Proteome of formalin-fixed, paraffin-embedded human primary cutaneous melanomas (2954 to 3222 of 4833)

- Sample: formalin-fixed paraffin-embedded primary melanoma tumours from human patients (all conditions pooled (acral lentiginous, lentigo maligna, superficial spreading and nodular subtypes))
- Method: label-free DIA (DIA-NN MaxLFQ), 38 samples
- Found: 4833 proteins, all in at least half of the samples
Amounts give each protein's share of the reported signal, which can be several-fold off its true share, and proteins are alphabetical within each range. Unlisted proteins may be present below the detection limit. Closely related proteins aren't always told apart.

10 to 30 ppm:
- ABHD10
- ABHD12
- ABHD16A
- ABRACL
- ABRAXAS2
- ACAP2
- ACOX1
- ACSS1
- ADO
- AGFG1
- AIF1
- AKT1S1
- AP1S1
- APOC1
- APOC2
- ARHGAP45
- ARIH1
- ARMC10
- ARSA
- ASH2L
- ASL
- ATAD3C
- ATP5PF
- BAG3
- BAK1
- BCS1L
- BIN2
- C19orf53
- C2
- C6
- CARM1
- CBX5
- CCDC22
- CCL19
- CD207
- CD2AP
- CD81
- CDK5
- CELF1
- CGGBP1
- CHERP
- CLIC2
- CLIC3
- CMTR1
- CNOT1
- COA6
- COMMD10
- COMMD3
- COMMD9
- COX7A2L
- CPSF1
- CPSF3
- CPT1A
- CREB1
- CRTAC1
- CTPS1
- CYBC1
- CYP4F22
- CYTH3
- DCK
- DCTPP1
- DFFA
- DIP2B
- DNAJC10
- DNAJC7
- DNAJC9
- DOK2
- DPYD
- DSG3
- ECPAS
- EHBP1L1
- EIF2B1
- EML3
- EPHX2
- ERGIC3
- ERMP1
- ETFDH
- EXOC4
- EXOSC5
- FAF1
- FBXO22
- FCGR3A
- FHL2
- GALE
- GALNT2
- GGPS1
- GLA
- GLS
- GLTP
- GTPBP1
- HDDC3
- HECTD3
- HINT3
- HPR
- HSPBP1
- HTATSF1
- IDUA
- IFIT3
- IFITM3/IFITM1/IFITM2
- IGFBP5
- IGLV9-49
- IPO9
- IRF2BPL
- ISG20
- ITGA2B
- ITIH3
- ITIH5
- KANK2
- KCNAB2
- KIF13B
- KIF2A
- KLC1
- LACTB2
- LGALS8
- LOX
- LRRC15
- LRRFIP2
- LTBP1
- MACF1
- MACROD1
- MAN2B2
- MAP2K6
- MAP7D1
- MCRIP1
- METTL3
- MFSD10
- MIEN1
- MLANA
- MRPL45
- MRPL46
- MRPL50
- MRPS18A
- MRPS24
- MSI2
- MVK
- MYD88
- MYO1E
- MYO9B
- NADK2
- NCF4
- NDRG3
- NDUFB8
- NDUFS6
- NECTIN2
- NEK7
- NELFB
- NLN
- NPTN
- NRBP1
- NRDC
- NT5C2
- NTMT1
- NUBP2
- NUP98
- NXF1
- NXN
- OPLAH
- ORMDL2
- PAAF1
- PAPOLA
- PARP10
- PBXIP1
- PCBD2
- PCCB
- PES1
- PEX14
- PFKFB2
- PHLDA3
- PHYHD1
- PIGT
- PIN4
- PITRM1
- PLSCR1
- PNKP
- PNPT1
- PODN
- PODXL
- POGLUT3
- POLE3
- POLR2A
- POP7
- PPAT
- PRPF38B
- PRRX1
- PTX3
- RAB38
- RAB4B
- RABGGTA
- RABL3
- RANBP2
- RAP1GDS1
- RBFOX2
- RBM12B
- RBM17
- REEP6
- RFC2
- RGS10
- RHOB
- RHOT2
- RING1
- RNASE7
- RNF213
- RPL22L1
- RPS6KA4
- S100P
- SARG
- SARS2
- SBSPON
- SCFD1
- SCO2
- SEC23IP
- SEC24B
- SEC62
- SEC63
- SEH1L
- SEL1L
- SELENOP
- SEPHS2
- SEPTIN6
- SERPINA5
- SHTN1
- SLC27A1
- SLC2A3
- SLC30A7
- SLC35A4
- SLC35B2
- SORBS2
- SORT1
- SPNS1
- SPRR2D
- SPRYD4
- STAT2
- STAT5A
- STXBP3
- SUSD2
- SYNJ2BP
- SZRD1
- TAOK3
- TBC1D17
- TBCD
- TBL1XR1
- THBS2
- THEMIS2
- TIMM50
- TMED3
- TMEM167A
- TMEM179B
- TNFAIP2
- TNS3
- TOM1L2
- TOMM34
- TOP2B
- TP53BP1
- TRAPPC6B
- TRUB1
- TSEN34
- TXLNA
- UBE2G1
- UTRN
- VPS16
- VPS18
- VWA1
- WASH3P/WASH2P
- WDR5
- WNK1
- WRNIP1
- XPOT
- ZC3H14
- ZC3HAV1L